# PC 35:1

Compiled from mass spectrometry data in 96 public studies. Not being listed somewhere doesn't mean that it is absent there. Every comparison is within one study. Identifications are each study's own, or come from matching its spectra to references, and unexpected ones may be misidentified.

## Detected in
• blood plasma (Homo sapiens) | 11 studies
• liver (Mus musculus) | 9 studies
• blood serum (Homo sapiens) | 5 studies
• blood plasma (Rattus norvegicus) | 5 studies
• blood plasma (Mus musculus) | 4 studies
• subcutaneous adipose tissue (Homo sapiens) | 3 studies
• kidney (Mus musculus) | 3 studies
• skeletal muscle (Mus musculus) | 3 studies
• retina (Mus musculus) | 3 studies
• sciatic nerve (Mus musculus) | 3 studies
• visceral adipose tissue (Homo sapiens) | 2 studies
• Huh-7 Lok cells (Homo sapiens) | 2 studies
• peritoneal macrophages (Mus musculus) | 2 studies
• bone marrow-derived macrophages (Mus musculus) | 2 studies
• cerebral cortex (Mus musculus) | 2 studies
• lung airways (Mus musculus) | 2 studies
• blood serum (Mus musculus) | 2 studies
• heart (Mus musculus) | 2 studies
• lung (Mus musculus) | 2 studies
• eggs (Aedes albopictus) | 1 study
• bulb (Allium sativum) | 1 study
• blood plasma (Bos taurus) | 1 study
• uterine flush (Bos taurus) | 1 study
• follicular fluid (Bos taurus) | 1 study
• duodenum (Canis lupus familiaris) | 1 study
• ileum (Canis lupus familiaris) | 1 study
• colon (Canis lupus familiaris) | 1 study
• rectum (Canis lupus familiaris) | 1 study
• blood plasma (Canis lupus familiaris) | 1 study
• skeletal muscle (Danio rerio) | 1 study
• fruit (Fragaria x ananassa) | 1 study
• whole body (Haemonchus contortus) | 1 study
• SKOV3IP1 cells (Homo sapiens) | 1 study
• urine (Homo sapiens) | 1 study
• bronchoalveolar lavage fluid (Homo sapiens) | 1 study
• white adipose tissue (Homo sapiens) | 1 study
• Huh7 cells (Homo sapiens) | 1 study
• skeletal muscle (Homo sapiens) | 1 study
• muscle (Homo sapiens) | 1 study
• K562 cells (Homo sapiens) | 1 study
• iPSC-derived cardiomyocytes (Homo sapiens) | 1 study
• CD4+ T cells (Homo sapiens) | 1 study
• breast milk (Homo sapiens) | 1 study
• jejunum lumen (Homo sapiens) | 1 study
• liver (Homo sapiens) | 1 study
• prostate (Homo sapiens) | 1 study
• 22Rv1 cells (Homo sapiens) | 1 study
• umbilical cord blood plasma (Homo sapiens) | 1 study
• cord blood plasma (Homo sapiens) | 1 study
• A375 cells (Homo sapiens) | 1 study
• HCT116 spheroids (Homo sapiens) | 1 study
• HT-29 spheroids (Homo sapiens) | 1 study
• MIA PaCa-2 cells (Homo sapiens) | 1 study
• frontal cortex (Homo sapiens) | 1 study
• blood (Homo sapiens) | 1 study
• A549 cells (Homo sapiens) | 1 study
• leaf (Lactuca sativa) | 1 study
• fruit (Malus domestica) | 1 study
• brain (Mesocricetus auratus) | 1 study
• juvenile whole animal (Metacarcinus magister) | 1 study
• C2C12 cells (Mus musculus) | 1 study
• adrenal gland (Mus musculus) | 1 study
• brown adipose tissue (Mus musculus) | 1 study
• ear skin (Mus musculus) | 1 study
• eye (Mus musculus) | 1 study
• small intestine (Mus musculus) | 1 study
• testis (Mus musculus) | 1 study
• white adipose tissue (Mus musculus) | 1 study
• cecal contents (Mus musculus) | 1 study
• proximal small intestine (Mus musculus) | 1 study
• distal small intestine (Mus musculus) | 1 study
• gastric antrum (Mus musculus) | 1 study
• gastric corpus (Mus musculus) | 1 study
• dorsal root ganglion (Mus musculus) | 1 study
• epididymal adipose tissue (Mus musculus) | 1 study
• cecum (Mus musculus) | 1 study
• cecum (Mus musculus with Bacteroides thetaiotaomicron) | 1 study
• blood serum (Mus musculus with Toxoplasma gondii) | 1 study
• lung (Mus musculus with Mycobacterium tuberculosis) | 1 study
• adipose tissue (Mus musculus) | 1 study
• mPDAC1 cells (Mus musculus) | 1 study
• pancreatic cancer cells (Mus musculus) | 1 study
• feces (Mus musculus) | 1 study
• brain (Mus musculus) | 1 study
• leaf (Ocimum basilicum) | 1 study
• supraspinatus muscle (Rattus norvegicus) | 1 study
• distal colon (Rattus norvegicus) | 1 study
• colon (Rattus norvegicus) | 1 study
• intestinal neoplasm (Rattus norvegicus) | 1 study
• blood serum (Rattus norvegicus) | 1 study
• hippocampus (Rattus norvegicus) | 1 study
• gastrocnemius muscle (Rattus norvegicus) | 1 study
• heart (Rattus norvegicus) | 1 study
• kidney (Rattus norvegicus) | 1 study
• lung (Rattus norvegicus) | 1 study
• liver (Rattus norvegicus) | 1 study
• fruit (Solanum lycopersicum) | 1 study

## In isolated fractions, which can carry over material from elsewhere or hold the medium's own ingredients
• blood plasma, HDL (Homo sapiens) | 1 study
• skeletal muscle, mitochondria (Homo sapiens) | 1 study
• frontal cortex, extracellular vesicles (Homo sapiens) | 1 study
• gastric antrum, isolated glands (Mus musculus) | 1 study
• gastric corpus, isolated glands (Mus musculus) | 1 study

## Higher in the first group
• plasma of female mice with experimental autoimmune encephalomyelitis; lauric acid-rich diet vs normal chow, both with vehicle: 2.1× (n=9)
• cecal contents of germ-free mice; humanization with healthy human stool vs germ-free: 3× (n=4)
• distal colon of rats; fish oil vs no fish oil, without tumor: 1.7× (n=3)

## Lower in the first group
• blood plasma of fasted adult Beagle dogs in the prednisolone study; prednisolone (3 days) vs before treatment: 1.5× (n=8)
• blood plasma of B16F10 melanoma-bearing C57BL/6 mice; SCD inhibitor CAY10566 vs vehicle, both on low oleic acid diet: 2.3× (n=6)
• breast milk of lactating women; 3 months after delivery vs at delivery: 2× (n=44)
• liver of 8-10 week old male C57BL/6J mice; Fads2 knockout vs wild type: 2× (n=3)
• mouse pancreatic ductal adenocarcinoma mPDAC1 cells cultured in tumor interstitial fluid medium (TIFM); alpha-eleostearic acid (50 uM, 24 h) vs vehicle, in TIFM: 1.5× (n=3)
• KrasG12D; Trp53-null mouse pancreatic ductal adenocarcinoma cells (mPDAC1) cultured in TIFM supplemented with 1.149 mM arginine; lipid-depleted vs lipid-replete serum, in TIFM + arginine: 1.5× (n=3)

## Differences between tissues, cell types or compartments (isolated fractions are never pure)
• Mus musculus; bone marrow-derived macrophages vs resident peritoneal macrophages: 2.8× higher (n=6)